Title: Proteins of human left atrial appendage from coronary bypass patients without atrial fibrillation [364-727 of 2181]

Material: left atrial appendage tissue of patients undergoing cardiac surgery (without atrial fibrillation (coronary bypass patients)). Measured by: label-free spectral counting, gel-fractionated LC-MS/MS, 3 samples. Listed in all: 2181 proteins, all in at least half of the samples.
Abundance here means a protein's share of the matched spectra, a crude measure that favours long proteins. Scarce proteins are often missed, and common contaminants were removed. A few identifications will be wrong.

Gene	Protein	Amount (%)	Seen in
LAP3	Cytosol aminopeptidase	0.046	3/3
PDLIM1	PDZ and LIM domain protein 1	0.046	3/3
AK3	GTP:AMP phosphotransferase AK3, mitochondrial	0.045	3/3
TLN2	Talin-2	0.045	3/3
ANXA7	Annexin A7	0.045	3/3
SYNPO2	Synaptopodin-2	0.045	3/3
TGFBI	Transforming growth factor-beta-induced protein ig-h3	0.045	3/3
COL15A1	Collagen alpha-1(XV) chain	0.045	3/3
H2AC14/H2AC12/H2AJ/…	Histone H2A type 1-J	0.045	3/3
CAMK2B	Calcium/calmodulin-dependent protein kinase type II subunit beta	0.045	3/3
RNH1	Ribonuclease inhibitor	0.044	3/3
MCCC2	Methylcrotonoyl-CoA carboxylase beta chain, mitochondrial	0.044	3/3
KNG1	Kininogen-1	0.044	3/3
GBE1	1,4-alpha-glucan-branching enzyme	0.044	3/3
CPT2	Carnitine O-palmitoyltransferase 2, mitochondrial	0.044	3/3
AMBP	Protein AMBP	0.044	3/3
BLVRB	Flavin reductase (NADPH)	0.043	3/3
GPD1L	Glycerol-3-phosphate dehydrogenase 1-like protein	0.043	3/3
SUCLG1	Succinate--CoA ligase [ADP/GDP-forming] subunit alpha, mitochondrial	0.043	3/3
ARHGDIA	Rho GDP-dissociation inhibitor 1	0.043	3/3
PRKAR1A/PRKAR1B	cAMP-dependent protein kinase type I-alpha regulatory subunit	0.043	3/3
APOH	Beta-2-glycoprotein 1	0.043	3/3
CAPN1	Calpain-1 catalytic subunit	0.043	3/3
SERPINB6	Serpin B6	0.043	3/3
EPRS1	Bifunctional glutamate/proline--tRNA ligase	0.043	3/3
USO1/DENND4C	General vesicular transport factor p115	0.043	3/3
NCAM1	Neural cell adhesion molecule 1	0.042	3/3
ITIH1	Inter-alpha-trypsin inhibitor heavy chain H1	0.042	3/3
PPIB	Peptidyl-prolyl cis-trans isomerase B	0.042	3/3
DNM1L	Dynamin-1-like protein	0.041	3/3
ALDH7A1	Alpha-aminoadipic semialdehyde dehydrogenase	0.041	3/3
CRAT	Carnitine O-acetyltransferase	0.041	3/3
COL18A1	Collagen alpha-1(XVIII) chain	0.041	3/3
SYNPO	Synaptopodin	0.041	3/3
H2BC21/H2BC3/H2BC17/…	Histone H2B type 2-E	0.041	3/3
CFL1	Cofilin-1	0.04	3/3
HIBADH	3-hydroxyisobutyrate dehydrogenase, mitochondrial	0.04	3/3
AK4	Adenylate kinase 4, mitochondrial	0.04	3/3
KGD4	Alpha-ketoglutarate dehydrogenase component 4	0.04	3/3
CCT2	T-complex protein 1 subunit beta	0.04	3/3
DSTN	Destrin	0.04	3/3
ME2	NAD-dependent malic enzyme, mitochondrial	0.04	3/3
CAP1	Adenylyl cyclase-associated protein 1	0.04	3/3
AKR1A1	Aldo-keto reductase family 1 member A1	0.04	3/3
CAT	Catalase	0.039	3/3
FBLN1	Fibulin-1	0.039	3/3
TKT	Transketolase	0.039	3/3
PHB1	Prohibitin 1	0.038	3/3
CTNNA1/CTNNA2	Catenin alpha-1	0.038	3/3
NDUFB7	NADH dehydrogenase [ubiquinone] 1 beta subcomplex subunit 7	0.038	3/3
KIF5B	Kinesin-1 heavy chain	0.038	3/3
ASAH1	Acid ceramidase	0.038	3/3
MYH4	Myosin-4	0.038	2/3
SLC25A11	Mitochondrial 2-oxoglutarate/malate carrier protein	0.038	3/3
CCT3	T-complex protein 1 subunit gamma	0.037	3/3
GSTK1	Glutathione S-transferase kappa 1	0.037	3/3
ATP5PF	ATP synthase peripheral stalk subunit F6, mitochondrial	0.037	3/3
SVIL	Supervillin	0.037	3/3
SERPING1	Plasma protease C1 inhibitor	0.037	3/3
ACSF2	Medium-chain acyl-CoA ligase ACSF2, mitochondrial	0.037	3/3
NDUFA8	NADH dehydrogenase [ubiquinone] 1 alpha subcomplex subunit 8	0.037	3/3
ACTA1	Actin, alpha skeletal muscle	0.036	3/3
HSPE1	10 kDa heat shock protein, mitochondrial	0.036	3/3
LETM1	Mitochondrial proton/calcium exchanger protein	0.036	3/3
PCBP1	Poly(rC)-binding protein 1	0.036	3/3
ATIC	Bifunctional purine biosynthesis protein ATIC	0.036	3/3
LAMA4	Laminin subunit alpha-4	0.036	3/3
CCT7	T-complex protein 1 subunit eta	0.036	3/3
HSPA4	Heat shock 70 kDa protein 4	0.035	3/3
FABP5/FABP5P3	Fatty acid-binding protein 5	0.035	3/3
IDH3B	Isocitrate dehydrogenase [NAD] subunit beta, mitochondrial	0.035	3/3
CNN1	Calponin-1	0.035	3/3
MYL3	Myosin light chain 3	0.035	3/3
DARS1	Aspartate--tRNA ligase, cytoplasmic	0.035	3/3
SAMM50	Sorting and assembly machinery component 50 homolog	0.035	3/3
PSMD2	26S proteasome non-ATPase regulatory subunit 2	0.035	3/3
MCCC1	Methylcrotonoyl-CoA carboxylase subunit alpha, mitochondrial	0.035	3/3
CDH2/CDH4	Cadherin-2	0.034	3/3
IDH1	Isocitrate dehydrogenase [NADP] cytoplasmic	0.034	3/3
COQ8A	Atypical kinase COQ8A, mitochondrial	0.034	3/3
NDUFB4	NADH dehydrogenase [ubiquinone] 1 beta subcomplex subunit 4	0.034	3/3
TCP1	T-complex protein 1 subunit alpha	0.034	3/3
MYL2/MYL10	Myosin regulatory light chain 2, ventricular/cardiac muscle isoform	0.034	3/3
C9/ACCSL/DOCK10	Complement component C9	0.034	3/3
TJP1	Tight junction protein 1	0.034	3/3
HSDL2	Hydroxysteroid dehydrogenase-like protein 2	0.034	3/3
H1-4/H1-1/H1-6	Histone H1.4	0.034	3/3
PCMT1	Protein-L-isoaspartate(D-aspartate) O-methyltransferase	0.034	3/3
GPX3	Glutathione peroxidase 3	0.034	3/3
MYL9	Myosin regulatory light polypeptide 9	0.034	3/3
GDI1	Rab GDP dissociation inhibitor alpha	0.034	3/3
GYS1/GYS2	Glycogen [starch] synthase, muscle	0.034	3/3
HSPB7	Heat shock protein beta-7	0.033	3/3
DAG1	Dystroglycan 1	0.033	3/3
NME2	Nucleoside diphosphate kinase B	0.033	3/3
GSTO1	Glutathione S-transferase omega-1	0.033	3/3
PCCB	Propionyl-CoA carboxylase beta chain, mitochondrial	0.033	3/3
PPIF	Peptidyl-prolyl cis-trans isomerase F, mitochondrial	0.033	3/3
LMO7	LIM domain only protein 7	0.033	3/3
MTHFD1	C-1-tetrahydrofolate synthase, cytoplasmic	0.033	3/3
PDLIM7	PDZ and LIM domain protein 7	0.033	3/3
DBI	Acyl-CoA-binding protein	0.033	3/3
CAPZB	F-actin-capping protein subunit beta	0.033	3/3
EFEMP1	EGF-containing fibulin-like extracellular matrix protein 1	0.033	3/3
CCT5	T-complex protein 1 subunit epsilon	0.032	3/3
QDPR	Dihydropteridine reductase	0.032	3/3
COX6B1	Cytochrome c oxidase subunit 6B1	0.032	3/3
AFM	Afamin	0.032	3/3
SAMHD1	Deoxynucleoside triphosphate triphosphohydrolase SAMHD1	0.032	3/3
COQ9	Ubiquinone biosynthesis protein COQ9, mitochondrial	0.032	3/3
ACOT9	Acyl-coenzyme A thioesterase 9, mitochondrial	0.032	3/3
PRKCSH	Glucosidase 2 subunit beta	0.031	3/3
SNTA1	Alpha-1-syntrophin	0.031	3/3
IQGAP1/IQGAP3	Ras GTPase-activating-like protein IQGAP1	0.031	3/3
HBD	Hemoglobin subunit delta	0.031	3/3
PDIA4	Protein disulfide-isomerase A4	0.031	3/3
TCAP	Telethonin	0.031	3/3
PFN1	Profilin-1	0.031	3/3
PLIN4	Perilipin-4	0.031	3/3
APOE	Apolipoprotein E	0.03	3/3
HNRNPU	Heterogeneous nuclear ribonucleoprotein U	0.03	3/3
RPN1	Dolichyl-diphosphooligosaccharide--protein glycosyltransferase subunit 1	0.03	3/3
CD36	Platelet glycoprotein 4	0.03	3/3
TOMM70	Mitochondrial import receptor subunit TOM70	0.03	3/3
ACSS1	Acetyl-coenzyme A synthetase 2-like, mitochondrial	0.03	3/3
TTR	Transthyretin	0.03	3/3
SOD3	Extracellular superoxide dismutase [Cu-Zn]	0.03	3/3
SEPTIN7/SEPTIN14	Septin-7	0.029	3/3
CRYZ	Quinone oxidoreductase	0.029	3/3
HSPA2	Heat shock-related 70 kDa protein 2	0.029	3/3
ECI1	Enoyl-CoA delta isomerase 1, mitochondrial	0.029	3/3
GSTM3	Glutathione S-transferase Mu 3	0.029	3/3
LONP1	Lon protease homolog, mitochondrial	0.029	3/3
SEPTIN11	Septin-11	0.029	3/3
TUBB/TUBB8B	Tubulin beta chain	0.029	3/3
CSRP1	Cysteine and glycine-rich protein 1	0.029	3/3
NDUFA2	NADH dehydrogenase [ubiquinone] 1 alpha subcomplex subunit 2	0.029	3/3
DDB1	DNA damage-binding protein 1	0.029	3/3
MACROH2A1	Core histone macro-H2A.1	0.029	3/3
ATP5ME	ATP synthase F(0) complex subunit e, mitochondrial	0.029	3/3
AHSG	Alpha-2-HS-glycoprotein	0.029	3/3
COL6A6	Collagen alpha-6(VI) chain	0.029	3/3
A1BG	Alpha-1B-glycoprotein	0.028	3/3
MYL6	Myosin light polypeptide 6	0.028	3/3
ADH5	Alcohol dehydrogenase class-3	0.028	3/3
EEF1G	Elongation factor 1-gamma	0.028	3/3
CNDP2	Cytosolic non-specific dipeptidase	0.028	3/3
GRHPR	Glyoxylate reductase/hydroxypyruvate reductase	0.028	3/3
PRKAR2A	cAMP-dependent protein kinase type II-alpha regulatory subunit	0.028	3/3
MYLK	Myosin light chain kinase, smooth muscle	0.028	3/3
DYNLL2	Dynein light chain 2, cytoplasmic	0.028	3/3
ATAD3A/ATAD3B/ATAD3C	ATPase family AAA domain-containing protein 3A	0.028	3/3
CPNE3	Copine-3	0.028	3/3
GSTM2	Glutathione S-transferase Mu 2	0.028	3/3
F13A1	Coagulation factor XIII A chain	0.028	3/3
ESD	S-formylglutathione hydrolase	0.028	3/3
CYB5R3	NADH-cytochrome b5 reductase 3	0.028	3/3
RTN4	Reticulon-4	0.028	3/3
S100A10	Protein S100-A10	0.028	3/3
NAP1L4	Nucleosome assembly protein 1-like 4	0.028	3/3
NDUFB6	NADH dehydrogenase [ubiquinone] 1 beta subcomplex subunit 6	0.028	3/3
ARHGAP1	Rho GTPase-activating protein 1	0.028	3/3
NHLRC2	NHL repeat-containing protein 2	0.028	3/3
TINAGL1	Tubulointerstitial nephritis antigen-like	0.028	3/3
SND1	Staphylococcal nuclease domain-containing protein 1	0.028	3/3
WARS1	Tryptophan--tRNA ligase, cytoplasmic	0.028	3/3
ILK	Scaffold protein ILK	0.028	3/3
YWHAQ	14-3-3 protein theta	0.027	3/3
PSMD3	26S proteasome non-ATPase regulatory subunit 3	0.027	3/3
RTCB	RNA-splicing ligase RtcB homolog	0.027	3/3
RAC1	Ras-related C3 botulinum toxin substrate 1	0.027	3/3
HSPB2	Heat shock protein beta-2	0.027	3/3
AKAP12	A-kinase anchor protein 12	0.027	3/3
ORM1	Alpha-1-acid glycoprotein 1	0.027	3/3
KANK2	KN motif and ankyrin repeat domain-containing protein 2	0.027	3/3
RAB2A	Ras-related protein Rab-2A	0.027	3/3
PSMC1	26S proteasome regulatory subunit 4	0.027	3/3
CCT4	T-complex protein 1 subunit delta	0.027	3/3
ST13/ST13P5/ST13P4	Hsc70-interacting protein	0.026	3/3
VWF	von Willebrand factor	0.026	3/3
PSMA1	Proteasome subunit alpha type-1	0.026	3/3
CES1/CES1P1	Liver carboxylesterase 1	0.026	3/3
FBLN5	Fibulin-5	0.026	3/3
DSG2	Desmoglein-2	0.026	3/3
GYG1	Glycogenin-1	0.026	3/3
AZGP1	Zinc-alpha-2-glycoprotein	0.026	3/3
RRBP1/NIN	Ribosome-binding protein 1	0.025	3/3
EEA1	Early endosome antigen 1	0.025	3/3
MFAP5	Microfibrillar-associated protein 5	0.025	3/3
HNRNPH1	Heterogeneous nuclear ribonucleoprotein H	0.025	3/3
CACNA2D1	Voltage-dependent calcium channel subunit alpha-2/delta-1	0.025	3/3
CAND1	Cullin-associated NEDD8-dissociated protein 1	0.025	3/3
RAN	GTP-binding nuclear protein Ran	0.025	3/3
CALM1	Calmodulin	0.025	3/3
ATP1B1	Sodium/potassium-transporting ATPase subunit beta-1	0.025	3/3
TFAM	Transcription factor A, mitochondrial	0.025	3/3
PCYOX1	Prenylcysteine oxidase 1	0.025	3/3
CAV1/CAV3	Caveolin-1	0.025	3/3
NDUFS8	NADH dehydrogenase [ubiquinone] iron-sulfur protein 8, mitochondrial	0.025	3/3
PPA2	Inorganic pyrophosphatase 2, mitochondrial	0.025	3/3
PACSIN3	Protein kinase C and casein kinase substrate in neurons protein 3	0.025	3/3
CCT6A/CCT6B	T-complex protein 1 subunit zeta	0.025	3/3
HMGB1/HMGB1P1	High mobility group protein B1	0.025	3/3
PLS3/PLS1	Plastin-3	0.025	3/3
MFN2	Mitofusin-2	0.025	3/3
DCTN1	Dynactin subunit 1	0.025	3/3
SGCB	Beta-sarcoglycan	0.025	3/3
AK2	Adenylate kinase 2, mitochondrial	0.025	3/3
LRRC47	Leucine-rich repeat-containing protein 47	0.024	3/3
MYH3	Myosin-3	0.024	3/3
CSTB	Cystatin-B	0.024	3/3
MXRA7	Matrix-remodeling-associated protein 7	0.024	3/3
NDUFS7	NADH dehydrogenase [ubiquinone] iron-sulfur protein 7, mitochondrial	0.024	3/3
UQCRQ	Cytochrome b-c1 complex subunit 8	0.024	3/3
PPP1R12A	Protein phosphatase 1 regulatory subunit 12A	0.024	3/3
ALDH1B1	Aldehyde dehydrogenase X, mitochondrial	0.024	3/3
MVP	Major vault protein	0.024	3/3
GPX4	Phospholipid hydroperoxide glutathione peroxidase GPX4	0.024	3/3
EHD1	EH domain-containing protein 1	0.024	3/3
USP14	Ubiquitin carboxyl-terminal hydrolase 14	0.024	3/3
YWHAB	14-3-3 protein beta/alpha	0.024	3/3
CAMK2D	Calcium/calmodulin-dependent protein kinase type II subunit delta	0.023	3/3
APOO	MICOS complex subunit MIC26	0.023	3/3
EHD3	EH domain-containing protein 3	0.023	3/3
GPX1	Glutathione peroxidase 1	0.023	3/3
RAB6A	Ras-related protein Rab-6A	0.023	3/3
XRCC6	X-ray repair cross-complementing protein 6	0.023	3/3
ACAD9	Complex I assembly factor ACAD9, mitochondrial	0.023	3/3
ANK3	Ankyrin-3	0.023	3/3
NAXE	NAD(P)H-hydrate epimerase	0.023	3/3
CAPN2	Calpain-2 catalytic subunit	0.023	3/3
ANXA4	Annexin A4	0.023	3/3
HINT1	Adenosine 5'-monophosphoramidase HINT1	0.023	3/3
AOC3/AOC2	Amine oxidase [copper-containing] 3	0.023	3/3
VAT1	Synaptic vesicle membrane protein VAT-1 homolog	0.023	3/3
RAB14	Ras-related protein Rab-14	0.023	3/3
RARS1	Arginine--tRNA ligase, cytoplasmic	0.023	3/3
SLC27A6	Long-chain fatty acid transport protein 6	0.023	3/3
HNRNPA3	Heterogeneous nuclear ribonucleoprotein A3	0.023	3/3
MATR3	Matrin-3	0.023	3/3
MMUT	Methylmalonyl-CoA mutase, mitochondrial	0.023	3/3
PREP	Prolyl endopeptidase	0.023	3/3
DTNA	Dystrobrevin alpha	0.023	3/3
IDH3G	Isocitrate dehydrogenase [NAD] subunit gamma, mitochondrial	0.023	3/3
GSR	Glutathione reductase, mitochondrial	0.022	3/3
TXNL1	Thioredoxin-like protein 1	0.022	3/3
COX6A2	Cytochrome c oxidase subunit 6A2, mitochondrial	0.022	3/3
XRCC5	X-ray repair cross-complementing protein 5	0.022	3/3
CLIC1	Chloride intracellular channel protein 1	0.022	3/3
ILF3	Interleukin enhancer-binding factor 3	0.022	3/3
NDUFS5	NADH dehydrogenase [ubiquinone] iron-sulfur protein 5	0.022	3/3
ARF1/ARF3	ADP-ribosylation factor 1	0.022	3/3
ECI2	Enoyl-CoA delta isomerase 2	0.022	3/3
COL1A1	Collagen alpha-1(I) chain	0.022	3/3
EIF5A/EIF5AL1/EIF5A2	Eukaryotic translation initiation factor 5A-1	0.022	3/3
TALDO1	Transaldolase	0.022	3/3
LCP1	Plastin-2	0.022	3/3
ALDH5A1	Succinate-semialdehyde dehydrogenase, mitochondrial	0.022	3/3
HSPB6	Heat shock protein beta-6	0.022	3/3
CTNNA3	Catenin alpha-3	0.022	3/3
NONO	Non-POU domain-containing octamer-binding protein	0.022	3/3
HNRNPD	Heterogeneous nuclear ribonucleoprotein D0	0.022	3/3
PRKACA/PRKACG	cAMP-dependent protein kinase catalytic subunit alpha	0.022	3/3
RRAS	Ras-related protein R-Ras	0.022	3/3
MYO18A	Unconventional myosin-XVIIIa	0.022	3/3
PHPT1	14 kDa phosphohistidine phosphatase	0.022	3/3
MATN2	Matrilin-2	0.022	3/3
ORM2	Alpha-1-acid glycoprotein 2	0.021	3/3
NAMPT	Nicotinamide phosphoribosyltransferase	0.021	3/3
HYOU1/TEX15	Hypoxia up-regulated protein 1	0.021	3/3
SGCD	Delta-sarcoglycan	0.021	3/3
SH3BGRL	Adapter SH3BGRL	0.021	3/3
ATP5MG	ATP synthase F(0) complex subunit g, mitochondrial	0.021	3/3
MECP2	Methyl-CpG-binding protein 2	0.021	3/3
SLC8A1	Sodium/calcium exchanger 1	0.021	3/3
RAB11B/RAB11A/RAB25	Ras-related protein Rab-11B	0.021	3/3
DBT	Lipoamide acyltransferase component of branched-chain alpha-keto acid dehydrogenase complex, mitochondrial	0.021	3/3
ANK2	Ankyrin-2	0.021	3/3
IGHG4	Immunoglobulin heavy constant gamma 4	0.021	3/3
C5	Complement C5	0.021	3/3
EIF4A1	Eukaryotic initiation factor 4A-I	0.021	3/3
LMAN1	Protein ERGIC-53	0.021	3/3
RUVBL2	RuvB-like 2	0.021	3/3
DNM2	Dynamin-2	0.021	3/3
RHOA	Transforming protein RhoA	0.02	3/3
SERBP1	SERPINE1 mRNA-binding protein 1	0.02	3/3
NCL	Nucleolin	0.02	3/3
RAB7A	Ras-related protein Rab-7a	0.02	3/3
YBX1	Y-box-binding protein 1	0.02	3/3
MGST3	Glutathione S-transferase 3, mitochondrial	0.02	3/3
SFPQ	Splicing factor, proline- and glutamine-rich	0.02	3/3
VARS1	Valine--tRNA ligase	0.02	3/3
MYZAP	Myocardial zonula adherens protein	0.02	3/3
HHATL	Protein-cysteine N-palmitoyltransferase HHAT-like protein	0.02	3/3
SGCA	Alpha-sarcoglycan	0.02	3/3
C8G	Complement component C8 gamma chain	0.02	3/3
HAGH	Hydroxyacylglutathione hydrolase, mitochondrial	0.02	3/3
EEF1D	Elongation factor 1-delta	0.02	3/3
PGM2	Phosphopentomutase	0.02	3/3
NDUFAF2	NADH dehydrogenase [ubiquinone] 1 alpha subcomplex assembly factor 2	0.02	3/3
CAP2	Adenylyl cyclase-associated protein 2	0.02	3/3
ACADSB	Short/branched chain specific acyl-CoA dehydrogenase, mitochondrial	0.02	3/3
DDT/DDTL	D-dopachrome decarboxylase	0.02	3/3
NDUFS6	NADH dehydrogenase [ubiquinone] iron-sulfur protein 6, mitochondrial	0.02	3/3
DCXR	L-xylulose reductase	0.02	3/3
RAP1B/RAP1BL	Ras-related protein Rap-1b	0.02	3/3
TRAP1	Heat shock protein 75 kDa, mitochondrial	0.02	3/3
F9	Coagulation factor IX	0.02	3/3
ZYX	Zyxin	0.02	3/3
APOOL	MICOS complex subunit MIC27	0.02	3/3
AGRN	Agrin	0.019	3/3
COMP	Cartilage oligomeric matrix protein	0.019	3/3
PTGFRN	Prostaglandin F2 receptor negative regulator	0.019	3/3
AHCY	Adenosylhomocysteinase	0.019	3/3
DPT	Dermatopontin	0.019	3/3
GLS	Glutaminase kidney isoform, mitochondrial	0.019	3/3
H3C15/H3-3A/H3C1/…	Histone H3.2	0.019	3/3
SNTB2	Beta-2-syntrophin	0.019	3/3
PSMA6	Proteasome subunit alpha type-6	0.019	3/3
NARS1	Asparagine--tRNA ligase, cytoplasmic	0.019	3/3
MT-ATP8	ATP synthase F(0) complex subunit 8	0.019	3/3
GJA1	Gap junction alpha-1 protein	0.019	3/3
HRG	Histidine-rich glycoprotein	0.019	3/3
SERPINF2	Alpha-2-antiplasmin	0.019	3/3
DDX39B/DDX39A	Spliceosome RNA helicase DDX39B	0.019	3/3
VAPA	Vesicle-associated membrane protein-associated protein A	0.019	3/3
HNRNPA1/HNRNPA1L2	Heterogeneous nuclear ribonucleoprotein A1	0.019	3/3
UQCRH/UQCRHL	Cytochrome b-c1 complex subunit 6, mitochondrial	0.019	3/3
HSD17B4	Peroxisomal multifunctional enzyme type 2	0.019	3/3
MTCH2	Mitochondrial carrier homolog 2	0.019	3/3
KPNB1	Importin subunit beta-1	0.019	3/3
HSPB8	Heat shock protein beta-8	0.019	3/3
LGALS3	Galectin-3	0.019	3/3
LGALS3BP	Galectin-3-binding protein	0.019	3/3
NDUFB3	NADH dehydrogenase [ubiquinone] 1 beta subcomplex subunit 3	0.019	3/3
NDUFA11	NADH dehydrogenase [ubiquinone] 1 alpha subcomplex subunit 11	0.019	3/3
FSCN1	Fascin	0.018	3/3
ADD1	Alpha-adducin	0.018	3/3
CAVIN3	Caveolae-associated protein 3	0.018	3/3
EIF3L	Eukaryotic translation initiation factor 3 subunit L	0.018	3/3
ITGA7	Integrin alpha-7	0.018	3/3
PRDX4	Peroxiredoxin-4	0.018	3/3
COPA	Coatomer subunit alpha	0.018	3/3
HNRNPL	Heterogeneous nuclear ribonucleoprotein L	0.018	3/3
CCDC141	Coiled-coil domain-containing protein 141	0.018	3/3
CTSB	Cathepsin B	0.018	3/3
MAP3K20	Mitogen-activated protein kinase kinase kinase 20	0.018	3/3
USP5	Ubiquitin carboxyl-terminal hydrolase 5	0.018	3/3
DYNLL1	Dynein light chain 1, cytoplasmic	0.018	3/3
ADPRHL1/ADPRH	Inactive ADP-ribosyltransferase ARH2	0.018	3/3
DDX1	ATP-dependent RNA helicase DDX1	0.018	3/3
RUVBL1	RuvB-like 1	0.018	3/3
KRT8	Keratin, type II cytoskeletal 8	0.018	3/3
MIF	Macrophage migration inhibitory factor	0.018	3/3
C1QC	Complement C1q subcomponent subunit C	0.018	3/3
TXNRD1	Thioredoxin reductase 1, cytoplasmic	0.018	3/3
EPB41L2	Band 4.1-like protein 2	0.018	3/3
CLGN	Calmegin	0.017	3/3
CRYM	Ketimine reductase mu-crystallin	0.017	3/3
RDX	Radixin	0.017	3/3
SEC22B	Vesicle-trafficking protein SEC22b	0.017	3/3
SEPTIN2	Septin-2	0.017	3/3
GNAI2/GNAT1/GNAT2/…	Guanine nucleotide-binding protein G(i) subunit alpha-2	0.017	3/3
PPP5C	Serine/threonine-protein phosphatase 5	0.017	3/3